O-GalNAc glycosites in submandibular glands of male Galnt3 knockout versus wild-type mice (rows 1–179 of 358)

Galnt3 encodes GalNAc-T3, one of about twenty polypeptide GalNAc-transferases that initiate mucin-type O-glycosylation on serine and threonine. Human GALNT3 deficiency causes hyperphosphatemic familial tumoral calcinosis through underglycosylation of FGF23. Submandibular glands of six-month-old male knockout and wild-type mice were used: O-glycopeptides were enriched, released with the O-glycoprotease OgpA, desialylated and quantified with TMT. Sites that lose glycopeptide signal in the knockout are candidate GalNAc-T3 substrates.

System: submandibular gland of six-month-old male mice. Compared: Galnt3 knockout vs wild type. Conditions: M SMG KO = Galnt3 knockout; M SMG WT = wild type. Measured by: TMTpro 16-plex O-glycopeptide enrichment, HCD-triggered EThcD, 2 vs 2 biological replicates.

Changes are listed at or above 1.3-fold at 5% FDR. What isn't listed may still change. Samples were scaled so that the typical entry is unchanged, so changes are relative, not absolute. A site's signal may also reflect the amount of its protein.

Of 692 O-GalNAc glycosylation sites compared, 160 were higher and 198 lower in “M SMG KO” than in “M SMG WT”.

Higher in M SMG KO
Plet1 S161, Placenta-expressed transcript 1 protein [Q8VEN2]	110-fold, 2/2 agree
Dag1 S727, Dystroglycan 1 [Q62165]	54-fold, 2/2 agree
Plet1 T169, Placenta-expressed transcript 1 protein [Q8VEN2]	38-fold, 2/2 agree
Cd44 S563, CD44 antigen [P15379]	25-fold, 2/2 agree
Plet1 T186, Placenta-expressed transcript 1 protein [Q8VEN2]	18-fold, 2/2 agree
Agrn T875, Agrin [A2ASQ1]	17-fold, 2/2 agree
App T366, Amyloid-beta precursor protein [P12023]	16-fold, 2/2 agree
Mfsd6 T186, Major facilitator superfamily domain-containing protein 6 [Q8CBH5]	14-fold, 2/2 agree
Sdc1 T86, Syndecan-1 [P18828]	13-fold, 2/2 agree
Sdc1 T165, Syndecan-1 [P18828]	10-fold, 2/2 agree
Q9D8N1 T127, Uncharacterized protein C11orf24 homolog	8.1-fold, 2/2 agree
Ptpra T64, Receptor-type tyrosine-protein phosphatase alpha [P18052]	7.3-fold, 2/2 agree
Aplp2 T315, Amyloid beta precursor like protein 2 [Q06335]	6.9-fold, 2/2 agree
Sorl1 T1460, Sortilin-related receptor [O88307]	6.8-fold, 2/2 agree
Cd44 T561, CD44 antigen [P15379]	6.6-fold, 2/2 agree
Plet1 S152, Placenta-expressed transcript 1 protein [Q8VEN2]	6.4-fold, 2/2 agree
Anpep T46, Aminopeptidase N [P97449]	5.6-fold, 2/2 agree
Cd44 T517, CD44 antigen [P15379]	5.6-fold, 2/2 agree
Mansc1 T238, MANSC domain-containing protein 1 [Q9CR33]	5.4-fold, 2/2 agree
Cd44 T584, CD44 antigen [P15379]	5.4-fold, 2/2 agree
Nucb1 T41, Nucleobindin-1 [Q02819]	4.5-fold, 2/2 agree
Agrn S931, Agrin [A2ASQ1]	4.1-fold, 2/2 agree
Cd164 T147, Sialomucin core protein 24 [Q9R0L9]	3.9-fold, 2/2 agree
Plet1 S154, Placenta-expressed transcript 1 protein [Q8VEN2]	3.3-fold, 2/2 agree
Tgoln1 T44, Trans-Golgi network integral membrane protein 1 [Q62313]	3.1-fold, 2/2 agree
Agrn T1139, Agrin [A2ASQ1]	3.1-fold, 2/2 agree
Mcam T523, Cell surface glycoprotein MUC18 [Q8R2Y2]	2.9-fold, 2/2 agree
Spock2 T184, Testican-2 [Q9ER58]	2.8-fold, 2/2 agree
Plet1 T155, Placenta-expressed transcript 1 protein [Q8VEN2]	2.8-fold, 2/2 agree
Mansc1 S145, MANSC domain-containing protein 1 [Q9CR33]	2.6-fold, 2/2 agree
App T367, Amyloid-beta precursor protein [P12023]	2.5-fold, 2/2 agree
Clec11a T108, C-type lectin domain family 11 member A [O88200]	2.5-fold, 2/2 agree
Mansc1 T308, MANSC domain-containing protein 1 [Q9CR33]	2.4-fold, 2/2 agree
Ldlr T721, Low-density lipoprotein receptor [P35951]	2.4-fold, 2/2 agree
Anpep T62, Aminopeptidase N [P97449]	2.3-fold, 2/2 agree
Ier3 T119, Radiation-inducible immediate-early gene IEX-1 [P46694]	2.3-fold, 2/2 agree
Mgat4a T81, Alpha-1,3-mannosyl-glycoprotein 4-beta-N-acetylglucosaminyltransferase A [Q812G0]	2.3-fold, 2/2 agree
Golim4 T236, Golgi integral membrane protein 4 [Q8BXA1]	2.2-fold, 2/2 agree
Agrn S925, Agrin [A2ASQ1]	2.2-fold, 2/2 agree
Klk1b26 T111, Kallikrein 1-related peptidase b26 [P36369]	2.2-fold, 2/2 agree
Agrn T926, Agrin [A2ASQ1]	2.1-fold, 2/2 agree
Mfap2 T76, Microfibrillar-associated protein 2 [P55002]	2.1-fold, 2/2 agree
Cd5 T221, T-cell surface glycoprotein CD5 [P13379]	2-fold, 2/2 agree
Smr3a T112, Submaxillary gland androgen-regulated protein 3A [Q61900]	2-fold, 2/2 agree
Lrp1 T976, Prolow-density lipoprotein receptor-related protein 1 [Q91ZX7]	2-fold, 2/2 agree
Kng1 T649, Kininogen-1 [O08677]	2-fold, 2/2 agree
Agrn S935, Agrin [A2ASQ1]	1.9-fold, 2/2 agree
Hspg2 S321, Basement membrane-specific heparan sulfate proteoglycan core protein [Q05793]	1.9-fold, 2/2 agree
Vcan T2921, Versican core protein [Q62059]	1.9-fold, 2/2 agree
Sdc3 S311, Syndecan-3 [Q64519]	1.9-fold, 2/2 agree
Ssc5d T1205, Soluble scavenger receptor cysteine-rich domain-containing protein SSC5D [Q8BV57]	1.8-fold, 2/2 agree
Il1r2 T245, Interleukin-1 receptor type 2 [P27931]	1.8-fold, 2/2 agree
Vcan T1768, Versican core protein [Q62059]	1.8-fold, 2/2 agree
Vcan S2490, Versican core protein [Q62059]	1.8-fold, 2/2 agree
Kng1 T576, Kininogen-1 [O08677]	1.8-fold, 2/2 agree
Vcan S1822, Versican core protein [Q62059]	1.8-fold, 2/2 agree
Vcan S2104, Versican core protein [Q62059]	1.8-fold, 2/2 agree
Vcan S1558, Versican core protein [Q62059]	1.8-fold, 2/2 agree
Anpep T49, Aminopeptidase N [P97449]	1.8-fold, 2/2 agree
Pi16 S392, Peptidase inhibitor 16 [Q9ET66]	1.8-fold, 2/2 agree
Mgat4a S59, Alpha-1,3-mannosyl-glycoprotein 4-beta-N-acetylglucosaminyltransferase A [Q812G0]	1.7-fold, 2/2 agree
Mgat5 T120, Alpha-1,6-mannosylglycoprotein 6-beta-N-acetylglucosaminyltransferase A [Q8R4G6]	1.7-fold, 2/2 agree
Vcan T1422, Versican core protein [Q62059]	1.7-fold, 2/2 agree
Cd248 T390, Endosialin [Q91V98]	1.7-fold, 2/2 agree
Efcab14 S240, EF-hand calcium-binding domain-containing protein 14 [Q8BGQ6]	1.7-fold, 2/2 agree
Slitrk6 T587, SLIT and NTRK-like protein 6 [Q8C110]	1.7-fold, 2/2 agree
Krtdap T44, Keratinocyte differentiation-associated protein [Q3V2T4]	1.7-fold, 2/2 agree
Vcan T357, Versican core protein [Q62059]	1.7-fold, 2/2 agree
Nid2 S368, Nidogen-2 [O88322]	1.7-fold, 2/2 agree
Vcan T1680, Versican core protein [Q62059]	1.7-fold, 2/2 agree
Nrcam T633, Neuronal cell adhesion molecule [Q810U4]	1.7-fold, 2/2 agree
Slc4a4 T644, Electrogenic sodium bicarbonate cotransporter 1 [O88343]	1.7-fold, 2/2 agree
Col18a1 T110, Collagen alpha-1(XVIII) chain [P39061]	1.7-fold, 2/2 agree
Vcan T2979, Versican core protein [Q62059]	1.6-fold, 2/2 agree
Ssc5d T1210, Soluble scavenger receptor cysteine-rich domain-containing protein SSC5D [Q8BV57]	1.6-fold, 2/2 agree
Vcan S2263, Versican core protein [Q62059]	1.6-fold, 2/2 agree
Ighg2b T104, Immunoglobulin heavy constant gamma 2B [P01867]	1.6-fold, 2/2 agree
Col15a1 T469, Collagen alpha-1(XV) chain [O35206]	1.6-fold, 2/2 agree
Ngf S98, Beta-nerve growth factor [P01139]	1.6-fold, 2/2 agree
Igsf10 T1164, Immunoglobulin superfamily member 10 [Q3V1M1]	1.6-fold, 2/2 agree
Emcn T143, Endomucin [Q9R0H2]	1.6-fold, 2/2 agree
Kng1 T574, Kininogen-1 [O08677]	1.6-fold, 2/2 agree
Shisa5 T195, Protein shisa-5 [Q9D7I0]	1.6-fold, 2/2 agree
Lama5 T3297, Laminin subunit alpha-5 [Q61001]	1.6-fold, 2/2 agree
Vcan T2928, Versican core protein [Q62059]	1.6-fold, 2/2 agree
Cd164 S131, Sialomucin core protein 24 [Q9R0L9]	1.6-fold, 2/2 agree
Vcan T1725, Versican core protein [Q62059]	1.6-fold, 2/2 agree
Vcan T2572, Versican core protein [Q62059]	1.6-fold, 2/2 agree
Man2a2 S107, Alpha-mannosidase 2x [Q8BRK9]	1.6-fold, 2/2 agree

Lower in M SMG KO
Galnt3 T581, Polypeptide N-acetylgalactosaminyltransferase 3 [P70419]	250-fold, 2/2 agree
Ldlr T725, Low-density lipoprotein receptor [P35951]	150-fold, 2/2 agree
Cd44 T586, CD44 antigen [P15379]	130-fold, 2/2 agree
Cd44 T485, CD44 antigen [P15379]	91-fold, 2/2 agree
Cd44 T475, CD44 antigen [P15379]	43-fold, 2/2 agree
St6galnac1 T106, Alpha-N-acetylgalactosaminide alpha-2,6-sialyltransferase 1 [Q9QZ39]	35-fold, 2/2 agree
Ngf T56, Beta-nerve growth factor [P01139]	29-fold, 2/2 agree
Tgoln1 T73, Trans-Golgi network integral membrane protein 1 [Q62313]	21-fold, 2/2 agree
Cd44 T614, CD44 antigen [P15379]	20-fold, 2/2 agree
Cd44 T626, CD44 antigen [P15379]	16-fold, 2/2 agree
Agrn T929, Agrin [A2ASQ1]	14-fold, 2/2 agree
Mgat2 T385, Alpha-1,6-mannosyl-glycoprotein 2-beta-N-acetylglucosaminyltransferase [Q921V5]	13-fold, 2/2 agree
App T663, Amyloid-beta precursor protein [P12023]	11-fold, 2/2 agree
Lman1 S393, Protein ERGIC-53 [Q9D0F3]	11-fold, 2/2 agree
Mucl2 T95, Mucin-like protein 2 [P02815]	10-fold, 2/2 agree
Cd44 S663, CD44 antigen [P15379]	7.1-fold, 2/2 agree
Kct2 T150, Keratinocyte-associated transmembrane protein 2 [Q8K201]	6.7-fold, 2/2 agree
Slc52a2 T181, Solute carrier family 52, riboflavin transporter, member 2 [Q9D8F3]	6.4-fold, 2/2 agree
Erp44 S381, Endoplasmic reticulum resident protein 44 [Q9D1Q6]	6.2-fold, 2/2 agree
Txndc5 T303, Thioredoxin domain-containing protein 5 [Q91W90]	5.9-fold, 2/2 agree
Prkcsh T287, Glucosidase 2 subunit beta [O08795]	5.8-fold, 2/2 agree
Egf S825, Pro-epidermal growth factor [P01132]	5.7-fold, 2/2 agree
Pdgfd S197, Platelet-derived growth factor D [Q925I7]	5.4-fold, 2/2 agree
Slc5a8 S498, Sodium-coupled monocarboxylate transporter 1 [Q8BYF6]	5.3-fold, 2/2 agree
Egf T812, Pro-epidermal growth factor [P01132]	5.1-fold, 2/2 agree
Cpd T113, Carboxypeptidase D [O89001]	4.9-fold, 2/2 agree
Cd44 T203, CD44 antigen [P15379]	4.5-fold, 2/2 agree
Kng1 T400, Kininogen-1 [O08677]	4.1-fold, 2/2 agree
Mydgf T30, Myeloid-derived growth factor [Q9CPT4]	4-fold, 2/2 agree
Ngfr S229, Tumor necrosis factor receptor superfamily member 16 [Q9Z0W1]	3.8-fold, 2/2 agree
B4galt1 S101, Beta-1,4-galactosyltransferase 1 [P15535]	3.7-fold, 2/2 agree
Golm1 S213, Golgi membrane protein 1 [Q91XA2]	3.7-fold, 2/2 agree
Sdc1 T89, Syndecan-1 [P18828]	3.7-fold, 2/2 agree
Csf1 S350, Macrophage colony-stimulating factor 1 [P07141]	3.6-fold, 2/2 agree
Mansc1 T163, MANSC domain-containing protein 1 [Q9CR33]	3.6-fold, 2/2 agree
Kct2 T149, Keratinocyte-associated transmembrane protein 2 [Q8K201]	3.4-fold, 2/2 agree
Apob T3270, Apolipoprotein B-100 [E9Q414]	3.2-fold, 2/2 agree
Fzd7 T181, Frizzled-7 [Q61090]	3.2-fold, 2/2 agree
Mansc1 S175, MANSC domain-containing protein 1 [Q9CR33]	3-fold, 2/2 agree
Apof S287, Apolipoprotein F [Q91V80]	3-fold, 2/2 agree
Apob T3278, Apolipoprotein B-100 [E9Q414]	2.8-fold, 2/2 agree
Cd44 T610, CD44 antigen [P15379]	2.8-fold, 2/2 agree
Prg4 T732, Proteoglycan 4 [Q9JM99]	2.8-fold, 2/2 agree
Tmem176a T173, Transmembrane protein 176A [Q9DCS1]	2.8-fold, 2/2 agree
Cx3cl1 S285, Fractalkine [O35188]	2.7-fold, 2/2 agree
Lman1 T385, Protein ERGIC-53 [Q9D0F3]	2.6-fold, 2/2 agree
Prg4 T716, Proteoglycan 4 [Q9JM99]	2.6-fold, 2/2 agree
Pomgnt1 T640, Protein O-linked-mannose beta-1,2-N-acetylglucosaminyltransferase 1 [Q91X88]	2.6-fold, 2/2 agree
F5 T1396, Coagulation factor V [O88783]	2.6-fold, 2/2 agree
Boc T820, Brother of CDO [Q6AZB0]	2.6-fold, 2/2 agree
F5 T1369, Coagulation factor V [O88783]	2.6-fold, 2/2 agree
Bglap3 T64, Osteocalcin-related protein [P54615]	2.5-fold, 2/2 agree
Lrrc8d T103, Volume-regulated anion channel subunit LRRC8D [Q8BGR2]	2.5-fold, 2/2 agree
Mgat4a S84, Alpha-1,3-mannosyl-glycoprotein 4-beta-N-acetylglucosaminyltransferase A [Q812G0]	2.5-fold, 2/2 agree
App T353, Amyloid-beta precursor protein [P12023]	2.5-fold, 2/2 agree
Anpep T57, Aminopeptidase N [P97449]	2.4-fold, 2/2 agree
Mgat2 T380, Alpha-1,6-mannosyl-glycoprotein 2-beta-N-acetylglucosaminyltransferase [Q921V5]	2.3-fold, 2/2 agree
Tgoln1 T178, Trans-Golgi network integral membrane protein 1 [Q62313]	2.3-fold, 2/2 agree
Apof T275, Apolipoprotein F [Q91V80]	2.3-fold, 2/2 agree
Pdgfd T201, Platelet-derived growth factor D [Q925I7]	2.3-fold, 2/2 agree
Tgoln1 T146, Trans-Golgi network integral membrane protein 1 [Q62313]	2.3-fold, 2/2 agree
Tgoln1 T131, Trans-Golgi network integral membrane protein 1 [Q62313]	2.3-fold, 2/2 agree
Apoe T304, Apolipoprotein E [P08226]	2.3-fold, 2/2 agree
App S370, Amyloid-beta precursor protein [P12023]	2.3-fold, 2/2 agree
Pla2g7 T425, Platelet-activating factor acetylhydrolase [Q60963]	2.3-fold, 2/2 agree
F5 T1111, Coagulation factor V [O88783]	2.3-fold, 2/2 agree
Smagp T15, Small cell adhesion glycoprotein [Q99KC7]	2.2-fold, 2/2 agree
Serping1 S109, Plasma protease C1 inhibitor [P97290]	2.2-fold, 2/2 agree
Cx3cl1 T235, Fractalkine [O35188]	2.2-fold, 2/2 agree
App T371, Amyloid-beta precursor protein [P12023]	2.2-fold, 2/2 agree
Smagp T24, Small cell adhesion glycoprotein [Q99KC7]	2.2-fold, 2/2 agree
F5 S1130, Coagulation factor V [O88783]	2.2-fold, 2/2 agree
Bglap3 S57, Osteocalcin-related protein [P54615]	2.2-fold, 2/2 agree
F5 T1192, Coagulation factor V [O88783]	2.1-fold, 2/2 agree
Slc5a8 T499, Sodium-coupled monocarboxylate transporter 1 [Q8BYF6]	2.1-fold, 2/2 agree
Cd44 T433, CD44 antigen [P15379]	2.1-fold, 2/2 agree
Ifi27l2a T62, Interferon alpha-inducible protein 27-like protein 2A [Q8R412]	2-fold, 2/2 agree
Sema4d T652, Semaphorin-4D [O09126]	2-fold, 2/2 agree
Mansc1 T337, MANSC domain-containing protein 1 [Q9CR33]	2-fold, 2/2 agree
Slc38a10 T821, Solute carrier family 38 member 10 [Q5I012]	2-fold, 2/2 agree
Cd44 T398, CD44 antigen [P15379]	2-fold, 2/2 agree
Cfi S24, Complement factor I [Q61129]	2-fold, 2/2 agree
Sil1 T78, Nucleotide exchange factor SIL1 [Q9EPK6]	2-fold, 2/2 agree
Ginm1 T212, Glycoprotein integral membrane protein 1 [Q91WR6]	2-fold, 2/2 agree
Lvrn T70, Aminopeptidase Q [Q2KHK3]	1.9-fold, 2/2 agree
Mansc1 T222, MANSC domain-containing protein 1 [Q9CR33]	1.9-fold, 2/2 agree
Mucl2 T105, Mucin-like protein 2 [P02815]	1.9-fold, 2/2 agree
F5 T1350, Coagulation factor V [O88783]	1.9-fold, 2/2 agree
Itih4 S711, Inter alpha-trypsin inhibitor, heavy chain 4 [A6X935]	1.9-fold, 2/2 agree
Csf1 T415, Macrophage colony-stimulating factor 1 [P07141]	1.9-fold, 2/2 agree

A glycopeptide from GalNAc-T3 itself falls steeply, as expected when the enzyme is missing. Several CD44 sites, Ldlr T725, and sites on pro-EGF and NGF (both products of the male granular ducts) are also reduced, whereas multiple Plet1, syndecan-1 and agrin sites rise. The largest folds involve sites near the detection limit in one genotype, so their magnitudes are imprecise.